# Effect of SARS-CoV-2 Orf9b expression on the proteome of TOM70-knockdown human HEK293 cells on galactose

HEK293 cells with reduced levels of the mitochondrial import receptor TOM70 were grown on galactose and either mock-transfected or made to express HA-tagged SARS-CoV-2 Orf9b. Orf9b binds TOM70, and this comparison shows what Orf9b does when its main mitochondrial binding partner is already depleted. Galactose makes the cells depend on oxidative phosphorylation.

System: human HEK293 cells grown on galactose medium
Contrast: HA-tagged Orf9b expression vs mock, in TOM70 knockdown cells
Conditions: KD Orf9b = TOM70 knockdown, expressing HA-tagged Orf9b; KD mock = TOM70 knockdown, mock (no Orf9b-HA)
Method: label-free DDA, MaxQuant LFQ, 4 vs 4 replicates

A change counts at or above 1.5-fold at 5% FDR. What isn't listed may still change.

Of 3865 proteins tested, 50 were higher and 90 lower in “KD Orf9b” than in “KD mock”.

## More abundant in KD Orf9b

| gene name | fold | replicates agreeing |
| --- | --- | --- |
| ZNF740 | 2.3-fold | 4/4 |
| SLIT2 | 2.2-fold | 4/4 |
| HMGA2 | 1.9-fold | 4/4 |
| SDHAF2 | 1.7-fold | 4/4 |
| WRN | 1.6-fold | 4/4 |
| GRPEL2 | 1.6-fold | 4/4 |
| DDX28 | 1.5-fold | 4/4 |

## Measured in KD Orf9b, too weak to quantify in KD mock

| gene | replicates detected |
| --- | --- |
| PTER | 4/4 |
| HECTD1 | 4/4 |
| NKTR | 4/4 |
| orf9b-HA | 4/4 |
| ATP2B3 | 4/4 |
| GLCE | 4/4 |
| YBEY | 4/4 |
| PIAS2 | 4/4 |
| GTF2H3 | 4/4 |
| FKBP9 | 4/4 |
| TMEM259 | 4/4 |
| SLC30A6 | 4/4 |
| HMGCR | 4/4 |
| HEBP1 | 4/4 |
| LMAN2L | 4/4 |
| CYBA | 4/4 |
| RETREG3 | 4/4 |
| BSDC1 | 4/4 |
| TRIP11 | 4/4 |
| DONSON | 4/4 |
| POLG2 | 4/4 |
| INTS1 | 4/4 |
| MED27 | 4/4 |
| SORT1 | 4/4 |
| FAM241A | 4/4 |
| DLG1 | 4/4 |
| TOR1B | 4/4 |
| KMT2D | 4/4 |
| CLK4/CLK1 | 4/4 |
| PALM2AKAP2 | 4/4 |
| RTN4IP1 | 4/4 |
| TADA1 | 4/4 |
| ANKRD17 | 4/4 |
| CCDC138 | 4/4 |
| CSNK1G3 | 4/4 |
| ITSN1 | 4/4 |
| ARL15 | 4/4 |
| IQCB1 | 4/4 |
| TAF4 | 4/4 |
| SUPT20H | 4/4 |
| SASS6 | 4/4 |
| CDC42BPA | 4/4 |
| FBXL20 | 4/4 |

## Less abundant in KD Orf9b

| symbol | fold | replicates agreeing |
| --- | --- | --- |
| FKBP1A | 2.2-fold | 4/4 |
| ITPA | 2.1-fold | 4/4 |
| NSFL1C | 2-fold | 4/4 |
| MRPL18 | 2-fold | 4/4 |
| PSMF1 | 1.8-fold | 4/4 |
| PEPD | 1.7-fold | 4/4 |
| MRPL49 | 1.7-fold | 4/4 |
| SFXN1 | 1.7-fold | 4/4 |
| SCIN | 1.7-fold | 4/4 |
| HSDL1 | 1.6-fold | 4/4 |
| RNASEH2B | 1.6-fold | 4/4 |
| MRPL16 | 1.6-fold | 4/4 |
| TMSB10 | 1.6-fold | 4/4 |
| MIF | 1.6-fold | 4/4 |
| MRPL2 | 1.6-fold | 4/4 |
| PRKCI | 1.6-fold | 4/4 |
| MRPL15 | 1.5-fold | 4/4 |
| UBE2L3/UBE2L5 | 1.5-fold | 4/4 |
| MTCH2 | 1.5-fold | 4/4 |
| HMGCS1 | 1.5-fold | 4/4 |
| ANXA11 | 1.5-fold | 4/4 |

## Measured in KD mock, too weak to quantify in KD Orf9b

| gene | replicates detected |
| --- | --- |
| PIK3C2A | 4/4 |
| DCTN3 | 4/4 |
| POLR3G | 4/4 |
| SERF2 | 4/4 |
| RPAP1 | 4/4 |
| STK39 | 4/4 |
| MT1X/MT2A/MT1G/… | 4/4 |
| USF2 | 4/4 |
| CDK9 | 4/4 |
| MRPL30 | 4/4 |
| ASF1A | 4/4 |
| TRMT61A | 4/4 |
| HMBS | 4/4 |
| GON7 | 4/4 |
| INTS14 | 4/4 |
| UBFD1 | 4/4 |
| AGTRAP | 4/4 |
| RELL1 | 4/4 |
| ARFGAP2 | 4/4 |
| RBM6 | 4/4 |
| RTL8C/RTL8B/RTL8A | 4/4 |
| ISCA1 | 4/4 |
| ZNF622 | 4/4 |
| MAP1S | 4/4 |
| DHX40 | 4/4 |
| CACTIN | 4/4 |
| PPM1F | 4/4 |
| OSGEP | 4/4 |
| TXNDC9 | 4/4 |
| NUBP1 | 4/4 |
| SNAP29 | 4/4 |
| TMEM106B | 4/4 |
| AGFG1 | 4/4 |
| TIPIN | 4/4 |
| POMP | 4/4 |
| NSD1 | 4/4 |
| TSG101 | 4/4 |
| GIT1 | 4/4 |
| TSEN34 | 4/4 |
| CCDC90B | 4/4 |
| RAB39A | 4/4 |
| TAF9B | 4/4 |
| DCPS | 4/4 |
| VPS18 | 4/4 |
| CHD1L | 4/4 |
| CNPY4 | 4/4 |
| MOCS2 | 4/4 |
| SPC25 | 4/4 |
| CDC123 | 4/4 |
| MICALL1 | 4/4 |
| ATG3 | 4/4 |
| AKT1S1 | 4/4 |
| LTN1 | 4/4 |
| CYP4X1 | 4/4 |
| NUDT15 | 4/4 |
| IFIT5 | 4/4 |
| TJP2 | 4/4 |
| PRXL2A | 4/4 |
| P3H4 | 4/4 |
| SETDB1 | 4/4 |
| MED6 | 4/4 |
| KAT5 | 4/4 |
| CHTF18 | 4/4 |
| PARS2 | 4/4 |
| CTNNAL1 | 4/4 |
| UBE3C | 4/4 |
| HEMK2 | 4/4 |
| NPTX1 | 4/4 |
| DUS1L | 4/4 |

Several large-subunit mitoribosome proteins (MRPL2, MRPL15, MRPL16, MRPL18, MRPL49) are lower with Orf9b, as are the mitochondrial membrane proteins SFXN1 and MTCH2. The knockdown leaves some TOM70, so part of the effect may still go through the remaining receptor. Most changes are modest, and proteins reported only on one side were near the detection limit.